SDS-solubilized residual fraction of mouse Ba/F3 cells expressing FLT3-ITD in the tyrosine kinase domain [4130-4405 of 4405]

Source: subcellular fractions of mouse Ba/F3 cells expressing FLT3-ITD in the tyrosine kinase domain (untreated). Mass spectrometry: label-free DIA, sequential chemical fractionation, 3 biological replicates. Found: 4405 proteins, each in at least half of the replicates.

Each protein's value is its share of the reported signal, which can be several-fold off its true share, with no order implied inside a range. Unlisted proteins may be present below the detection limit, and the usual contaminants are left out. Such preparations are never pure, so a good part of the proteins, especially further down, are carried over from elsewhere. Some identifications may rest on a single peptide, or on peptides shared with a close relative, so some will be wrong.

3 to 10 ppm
1700017B05Rik; 4933434E20Rik; Aacs: annotated in: cytoplasm and cytosol; Abl1: annotated in: cytoplasm and cytoskeleton; Adam9: annotated in: cell membrane; Alg12: annotated in: endoplasmic reticulum; Alpl: annotated in: cell membrane and extracellular vesicle membrane; Ap1s3: annotated in: Golgi and cytoplasmic vesicle membrane; Apopt1; Arap3: annotated in: cytoplasm and cell membrane; Arid5a: annotated in: nucleus; Atf6b: annotated in: endoplasmic reticulum and nucleus; Atp9b: annotated in: Golgi; B3GNT2: annotated in: Golgi; Bfar: annotated in: endoplasmic reticulum; Brwd3; C4b: annotated in: secreted and cell surface; Ccdc126: annotated in: secreted; Ccdc174: annotated in: nucleus; Ccdc61: annotated in: cytoplasm and cytoskeleton; Ccl9: annotated in: secreted.
Ccnl1: annotated in: nucleus and nucleoplasm; Cd84: annotated in: cell membrane; Cebpzos: annotated in: mitochondrion; Cenpk: annotated in: nucleus and chromosome; Cep350: annotated in: cytoplasm and cytoskeleton; Cep41: annotated in: cytoplasm and cytoskeleton; Cep57: annotated in: nucleus and cytoplasm; Cep63: annotated in: cytoplasm and cytoskeleton; Cep68: annotated in: cytoplasm and cytoskeleton; Cers4: annotated in: endoplasmic reticulum; Cftr: annotated in: apical cell membrane and early endosome membrane; Chd6: annotated in: nucleus and nucleoplasm; Clec4e: annotated in: cell membrane and cell projection; Cnnm3: annotated in: cell membrane; Cntrob: annotated in: cytoplasm and cytoskeleton; Comt: annotated in: cytoplasm and cell membrane; Coq8b: annotated in: mitochondrion and cytoplasm; Crebbp: annotated in: cytoplasm and nucleus; Csgalnact1: annotated in: Golgi; Csnk1e: annotated in: cytoplasm and nucleus; Csnk1g1: annotated in: cytoplasm.
D2hgdh: annotated in: mitochondrion; Dda1; Dennd2d: annotated in: cytoplasm; Dhdds: annotated in: endoplasmic reticulum; Dhrsx: annotated in: lipid droplet and secreted; Dnajb14: annotated in: endoplasmic reticulum and nucleus; Dnajc30: annotated in: mitochondrion; Eaf1: annotated in: nucleus and cajal body; Edem3: annotated in: endoplasmic reticulum; Elk3: annotated in: nucleus; Elmod2; Enoph1: annotated in: cytoplasm and nucleus; Ercc6l: annotated in: chromosome and centromere; Evi2a: annotated in: membrane; Exd2: annotated in: mitochondrion and nucleus; Exoc6: annotated in: cytoplasm and perinuclear region; Exoc8: annotated in: cytoplasm and perinuclear region; Eya3: annotated in: cytoplasm and nucleus; Faap20: annotated in: nucleus and chromosome; Faim: annotated in: cytoplasm; Fbxw11: annotated in: cytoplasm and nucleus.
Fgl2: annotated in: secreted; Fmc1: annotated in: mitochondrion; Furin: annotated in: Golgi and cell membrane; G2e3: annotated in: nucleus and nucleolus; Gatb: annotated in: mitochondrion; Gemin6: annotated in: nucleus and nucleoplasm; Gga2: annotated in: Golgi and endosome membrane; Gli2: annotated in: nucleus and cytoplasm; Glipr1: annotated in: membrane; Glt8d1: annotated in: membrane; Gpam: annotated in: mitochondrion; Gpank1; Gtf2a2: annotated in: nucleus; Gzmc: annotated in: cytolytic granule; Hgsnat: annotated in: lysosome; Icam1: annotated in: membrane; Ints6l; Isyna1: annotated in: cytoplasm; Itga5: annotated in: cell membrane and cell junction; Itgb4: annotated in: cell membrane and cell junction; Itm2c: annotated in: lysosome and cell membrane.
Kat14: annotated in: nucleus and cytoplasm; Kdm6b: annotated in: nucleus; Klc1: annotated in: cell projection and growth cone; Lamtor4: annotated in: lysosome; Lancl2: annotated in: nucleus and cytoplasm; Ldlr: annotated in: cell membrane and membrane; Letmd1: annotated in: mitochondrion and nucleus; Lin54: annotated in: nucleus; Lmtk2: annotated in: membrane; Lrrc57: annotated in: membrane; Lrrc8d: annotated in: cell membrane and endoplasmic reticulum; Lxn: annotated in: cytoplasm; Mbd4: annotated in: nucleus; Mcee: annotated in: mitochondrion; Mettl18: annotated in: cytoplasm and cytosol; Mkrn1; Mmgt2: annotated in: Golgi and early endosome membrane; Mospd2: annotated in: endoplasmic reticulum; Mrm2: annotated in: mitochondrion; Mtfr2: annotated in: mitochondrion; Mtg2.
Mtss1: annotated in: cytoplasm and cytoskeleton; N4bp2l2; Nbr1: annotated in: cytoplasm and cytoplasmic vesicle; Nckap5l: annotated in: cytoplasm and cytoskeleton; Neil3: annotated in: nucleus and chromosome; Ngly1: annotated in: cytoplasm; Noa1: annotated in: mitochondrion; Nrde2: annotated in: nucleus and nucleolus; Nrip1: annotated in: nucleus; Nudt6: annotated in: cytoplasm and nucleus; Odf2: annotated in: cytoplasm and cytoskeleton; Orai1: annotated in: cell membrane and basolateral cell membrane; Pcmtd2: annotated in: cytoplasm; Pde12: annotated in: mitochondrion; Pex13: annotated in: peroxisome; Pex26: annotated in: peroxisome; Phpt1: annotated in: cytoplasm; Pigo: annotated in: endoplasmic reticulum; Pigx: annotated in: endoplasmic reticulum; Pip4k2c: annotated in: endoplasmic reticulum and cytoplasm; Plxdc2: annotated in: membrane.
Pnkd: annotated in: cell membrane and mitochondrion; Pnpla7: annotated in: endoplasmic reticulum and lipid droplet; Poc5: annotated in: cytoplasm and cytoskeleton; Polr3d: annotated in: nucleus; Pomk: annotated in: endoplasmic reticulum; Pot1: annotated in: nucleus and chromosome; Ppp2r5e: annotated in: cytoplasm; Pradc1: annotated in: secreted; Prdm15: annotated in: nucleus; Prkacb: annotated in: cytoplasm and cell membrane; Proser1; Psmb10: annotated in: cytoplasm and nucleus; Pxylp1: annotated in: Golgi; Rab31: annotated in: early endosome and Golgi; Rab3gap1: annotated in: cytoplasm and endoplasmic reticulum; Rap2c: annotated in: cytoplasm and recycling endosome membrane; Rassf5: annotated in: cytoplasm and cytoskeleton; Rras: annotated in: cell membrane; Scarb2: annotated in: lysosome; Sclt1: annotated in: cytoplasm and cytoskeleton; Scyl2: annotated in: cytoplasmic vesicle and clathrin-coated vesicle.
Sdhaf1: annotated in: mitochondrion; Sell: annotated in: cell membrane; Sla: annotated in: cytoplasm and endosome; Slc25a19: annotated in: mitochondrion; Slc25a22: annotated in: mitochondrion; Slc25a30: annotated in: mitochondrion; Slc25a51: annotated in: mitochondrion; Slf2: annotated in: nucleus and pml body; Slx4: annotated in: nucleus; Snapin: annotated in: membrane and cytoplasm; Snx20: annotated in: early endosome membrane and cell membrane; Sort1: annotated in: Golgi and endosome membrane; Spdl1: annotated in: cytoplasm and cytoskeleton; Sprtn: annotated in: nucleus and chromosome; Srp54c; Ssna1: annotated in: nucleus and cytoplasm; St3gal1: annotated in: Golgi and secreted; Stn1: annotated in: nucleus and chromosome; Sult1a1: annotated in: cytoplasm; Taf1a: annotated in: nucleus and nucleolus; Taf4b: annotated in: nucleus and cytoplasm.
Tfcp2: annotated in: nucleus; Thap1: annotated in: nucleus and nucleoplasm; Thap4: annotated in: cytoplasm and nucleus; Tipin: annotated in: cytoplasm and nucleus; Tm2d2: annotated in: membrane; Tmem123: annotated in: membrane; Tmem164: annotated in: membrane; Tnrc18; Tomm5: annotated in: mitochondrion; Tpgs1: annotated in: cytoplasm and cytoskeleton; Tpm2: annotated in: cytoplasm and cytoskeleton; Traf3ip1: annotated in: cytoplasm and cytoskeleton; Trappc1: annotated in: Golgi and endoplasmic reticulum; Trappc5: annotated in: Golgi and endoplasmic reticulum; Trim59: annotated in: endoplasmic reticulum; Trpm7: annotated in: cell membrane and cytoplasmic vesicle membrane; Trpv2: annotated in: cell membrane and cytoplasm; Ttc17: annotated in: cytoplasm and cell membrane; Ttc33; Twnk: annotated in: mitochondrion; Tyms: annotated in: nucleus and cytoplasm.
Tysnd1: annotated in: peroxisome; Uap1l1; Ung: annotated in: mitochondrion and nucleus; Usp32: annotated in: Golgi; Vamp7: annotated in: cytoplasmic vesicle and secretory vesicle membrane; Wrb; Wrn: annotated in: nucleus and nucleolus; Xpo4: annotated in: cytoplasm and nucleus; Yipf3: annotated in: cell membrane and Golgi; Yipf4: annotated in: Golgi; Zbtb17: annotated in: nucleus; Zbtb2; Zbtb38; Zbtb7b: annotated in: nucleus; Zbtb9: annotated in: nucleus; Zdhhc17: annotated in: Golgi and cytoplasmic vesicle membrane; Zfp62: annotated in: nucleus; Zfp871; Zfx: annotated in: nucleus; Zfyve1: annotated in: Golgi and endoplasmic reticulum; Znf106: annotated in: nucleus and nucleolus.
Znf131: annotated in: nucleus; Znf18: annotated in: nucleus; Znf24: annotated in: nucleus; Znf276: annotated in: nucleus and chromosome; Znf668: annotated in: nucleus; Znhit2; Zwint: annotated in: nucleus and chromosome.

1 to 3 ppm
1810022K09Rik; Aryl hydrocarbon receptor nuclear translocator (Arnt): annotated in: nucleus; Autophagy-related protein 2 homolog A (Atg2a): annotated in: preautophagosomal structure membrane and lipid droplet; Biogenesis of lysosome-related organelles complex 1 subunit 4 (Bloc1s4): annotated in: cytoplasm; Probable cysteine--tRNA ligase, mitochondrial (Cars2): annotated in: mitochondrion; Coiled-coil domain-containing protein 69 (Ccdc69): annotated in: cytoplasm and cytoskeleton; Cardiolipin synthase (CMP-forming) (Crls1): annotated in: mitochondrion; Diacylglycerol kinase epsilon (Dgke): annotated in: membrane and cytoplasm; Enoyl-CoA hydratase domain-containing protein 3, mitochondrial (Echdc3): annotated in: mitochondrion; Fam8a1; F-box/LRR-repeat protein 20 (Fbxl20): annotated in: cytoplasm.
Fibronectin type III domain-containing protein 3B (Fndc3b): annotated in: membrane; Geranylgeranyl pyrophosphate synthase (Ggps1): annotated in: cytoplasm and perinuclear region; N-acetylglucosamine-1-phosphotransferase subunit gamma (Gnptg): annotated in: secreted and Golgi; Transcription factor IIIA (Gtf3a): annotated in: nucleus; H2-DMb2; Heparan-sulfate 6-O-sulfotransferase 1 (Hs6st1): annotated in: membrane; L-2-hydroxyglutarate dehydrogenase, mitochondrial (L2hgdh): annotated in: mitochondrion; Microtubule-associated protein 1 light chain 3 beta (Map1lc3b): annotated in: cytoplasmic vesicle and autophagosome membrane; Large ribosomal subunit protein mL52 (Mrpl52): annotated in: mitochondrion; Metallothionein-2 (Mt2); Methionine synthase reductase (Mtrr): annotated in: cytoplasm.
Bifunctional heparan sulfate N-deacetylase/N-sulfotransferase 1 (Ndst1): annotated in: Golgi; Peroxisomal membrane protein 11C (Pex11g): annotated in: peroxisome; Type 1 phosphatidylinositol 4,5-bisphosphate 4-phosphatase (Pip4p1): annotated in: late endosome membrane and lysosome; Phosphatidylinositol 4-phosphate 5-kinase type-1 alpha (Pip5k1a): annotated in: cell membrane and cytoplasm; Urokinase plasminogen activator surface receptor (Plaur): annotated in: cell membrane and secreted; Protein O-mannosyl-transferase 2 (Pomt2): annotated in: endoplasmic reticulum; Pot1b; RelA-associated inhibitor (Ppp1r13l): annotated in: cytoplasm and nucleus; Probable peptidyl-tRNA hydrolase (Ptrh1); PWWP domain-containing protein 2A (Pwwp2a): annotated in: nucleus; Ras-related protein R-Ras2 (Rras2): annotated in: cell membrane and Golgi.
RING finger and SPRY domain-containing protein 1 (Rspry1): annotated in: secreted; SAYSvFN domain-containing protein 1 (Saysd1): annotated in: endoplasmic reticulum and cytoplasmic vesicle membrane; Protein SCAI (Scai): annotated in: membrane and nucleus; Sodium channel modifier 1 (Scnm1): annotated in: nucleus and nucleoplasm; Solute carrier family 38 member 10 (Slc38a10): annotated in: membrane; Translocon-associated protein subunit beta (Ssr2): annotated in: endoplasmic reticulum; Suppressor of tumorigenicity 7 protein (St7): annotated in: membrane; Serine/threonine-protein kinase 25 (Stk25): annotated in: cytoplasm and Golgi; Transcriptional adapter 2-alpha (Tada2a): annotated in: nucleus and chromosome; TBC1 domain family member 14 (Tbc1d14): annotated in: Golgi; Transcription factor E3 (Tfe3): annotated in: cytoplasm and cytosol.
Tight junction protein ZO-3 (Tjp3): annotated in: cell membrane and cell junction; Transmembrane emp24 domain-containing protein 1 (Tmed1): annotated in: cell membrane and endoplasmic reticulum; Tonsoku-like protein (Tonsl): annotated in: nucleus and chromosome; E3 ubiquitin-protein ligase Topors (Topors): annotated in: nucleus and pml body; E3 ubiquitin-protein ligase TRIM32 (Trim32): annotated in: cytoplasm; E3 ubiquitin-protein ligase TRIM41 (Trim41): annotated in: cytoplasm and nucleus; Thioredoxin domain-containing protein 11 (Txndc11): annotated in: endoplasmic reticulum; GATOR2 complex protein WDR59 (Wdr59): annotated in: lysosome; Zinc finger CCCH domain-containing protein 8 (Zc3h8): annotated in: nucleus; Zfp236; Zfp53.
Zinc finger protein 513 (Znf513): annotated in: nucleus; Zinc finger protein 583 (Znf583): annotated in: nucleus.

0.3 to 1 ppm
Cebpg: annotated in: nucleus; Yif1a: annotated in: endoplasmic reticulum and Golgi.